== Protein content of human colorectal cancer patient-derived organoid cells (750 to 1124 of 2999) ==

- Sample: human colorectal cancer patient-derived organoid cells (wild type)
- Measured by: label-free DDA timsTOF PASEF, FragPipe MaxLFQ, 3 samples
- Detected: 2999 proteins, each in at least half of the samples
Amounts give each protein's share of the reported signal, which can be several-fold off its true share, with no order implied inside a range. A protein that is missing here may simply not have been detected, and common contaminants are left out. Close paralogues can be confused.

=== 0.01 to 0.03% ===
- ABCE1
- ABHD10
- ABHD11
- ABLIM1
- ACAA2
- ACACA
- ACADM
- ACADS
- ACAT1
- ACIN1
- ACO1
- ACSL5
- ACTR1A
- ADAR
- ADI1
- ADSS2
- AGRN
- AHSA1
- AIMP1
- AKR1A1
- AKR7A2
- ALDH18A1
- ALDH1B1
- ALDH3A1
- ALDH9A1
- ALDOC
- ALYREF
- AP2B1
- APMAP
- APRT
- ARPC1A
- ARPC4
- ARPC5
- ATL3
- ATP5MK
- BANF1
- BAX
- BCLAF1
- BCS1L
- BOLA2
- BUB3
- CAPN2
- CARHSP1
- CARS1
- CCDC6
- CD46
- CD59
- CD9
- CDH1
- CELF1
- CHCHD3
- CHORDC1
- CISD2
- CKAP5
- CLINT1
- CLU
- CNBP
- CNN2
- CNP
- CNPY3
- COL18A1
- COPE
- CORO1B
- COX6B1
- COX6C
- CPOX
- CPSF6
- CRK
- CRKL
- CS
- CTBP1
- CTSZ
- CWC15
- CYP4F11
- DAB2IP
- DAP
- DCTD
- DCTN2
- DCTPP1
- DCXR
- DDOST
- DDTL
- DDX3X
- DDX46
- DDX5
- DDX6
- DIABLO
- DLST
- DNAJA1
- DNAJA2
- DNAJB11
- DNM1L
- DNM2
- DNPEP
- DSC2
- DSG2
- DTD1
- DTYMK
- DYNC1I2
- DYNC1LI1
- DYNLL1
- DYNLRB1
- ECH1
- EFHD2
- EIF1
- EIF2S1
- EIF3C
- EIF3L
- EIF3M
- EIF4A3
- EIF5
- ELOB
- EPB41L1
- EPN1
- EPS8L2
- ERP29
- ETF1
- EWSR1
- FAHD2A
- FAM120A
- FAM136A
- FAM162A
- FAM83H
- FARSA
- FARSB
- FDXR
- FEN1
- FERMT1
- FUCA1
- FUS
- GALNT3
- GAPVD1
- GATM
- GEMIN5
- GLG1
- GLO1
- GLOD4
- GMFB
- GMPS
- GNG12
- GNPDA1
- GNPNAT1
- GON7
- GOSR1
- GRPEL1
- GSPT1
- GSTK1
- GSTM1
- HACD3
- HCFC1
- HDHD5
- HGD
- HIBADH
- HIBCH
- HK1
- HMGB3
- HMGCS1
- HMOX2
- HNMT
- HNRNPH2
- HNRNPLL
- HNRNPUL2
- HPCAL1
- HSD17B11
- IAH1
- IARS1
- IDH3B
- IFI35
- INF2
- IPO7
- ITGB1
- KARS1
- KPNA6
- KRT20
- LAMTOR5
- LANCL1
- LAP3
- LARP4
- LARS1
- LBR
- LETM1
- LMO7
- LPP
- LRRC47
- LRRC59
- LRRFIP1
- LSM1
- LY75
- LYPLA2
- MAPK3
- MCCC2
- MCM7
- ME1
- MISP
- MOB1B
- MOGS
- MRPL12
- MRPL41
- MRTO4
- MT-ATP8
- MYH11
- MYH14
- NAA10
- NAPA
- NCKAP1
- NDUFS1
- NDUFS4
- NFU1
- NHERF1
- NIBAN2
- NIP7
- NOLC1
- NPLOC4
- NSDHL
- NSUN2
- NT5C2
- NT5E
- NTMT1
- NUCB1
- NUDC
- NUDT21
- NUDT5
- NUP133
- OAT
- OCIAD1
- OPTN
- PAFAH1B3
- PDCD4
- PDLIM1
- PDLIM5
- PDXDC1
- PFAS
- PFDN6
- PGAM5
- PGLS
- PGRMC1
- PHB1
- PICALM
- PIP4K2C
- PITPNB
- PKP3
- PNPO
- PON2
- POTEJ
- PPP1CC
- PPP1R12A
- PPP2R2A
- PREP
- PRKACA
- PSIP1
- PSMA3
- PSMA7
- PSMC3
- PSMC4
- PSMD1
- PSMD11
- PSMD12
- PSMD3
- PSMD7
- PSME3
- PSMF1
- PSPC1
- PTGES2
- PTMS
- PTPN11
- PTPRK
- PXN
- QARS1
- QDPR
- RAB14
- RAB6A
- RAB7A
- RABGAP1
- RAC1
- RANBP2
- RANGAP1
- RARS1
- RBM25
- RBM3
- RBM39
- RBM8A
- RCC1
- ROCK1
- RPL19
- RPL26
- RPL35A
- RPL4
- RPRD1B
- RPS25
- RPS3
- RPS6
- RPS6KA1
- RPS7
- S100A13
- S100A16
- SAP18
- SAR1B
- SARS1
- SCARB2
- SDF4
- SEC31A
- SEC61A1
- SERF2
- SERPINB6
- SERPINH1
- SETD3
- SF3A3
- SF3B1
- SF3B5
- SFXN1
- SH3BGRL3
- SKP1
- SLC16A1
- SLC1A4
- SLC1A5
- SLC7A5
- SMAP
- SMARCC2
- SNRNP200
- SNU13
- SP1
- SPINT2
- SPR
- SPTLC2
- SQSTM1
- SRRM1
- SRSF10
- SRSF9
- SSR4
- SSRP1
- STAT1
- STK39
- STOML2
- STXBP1
- SUCLA2
- SUCLG1
- TARDBP
- TBL2
- TCERG1
- TGM2
- TICAM2
- TIMM44
- TIMM50
- TLN1
- TM9SF3
- TMEM205
- TNPO1
- TOMM70
- TPD52L2
- TRIM2
- TRIP12
- TRNT1
- TXNDC12
- UBA2
- UBA6
- UBE2I
- UBE2N
- UCHL3
- UGGT1
- UGP2
- UNC45A
- UPF1
- UQCRQ
- USP14
- USP34
- VAMP8
- VPS26A
- VPS28
- WDR7
- XPO1
- XPO7
- YTHDF1
- ZCCHC4
- ZNF207
- ZNF598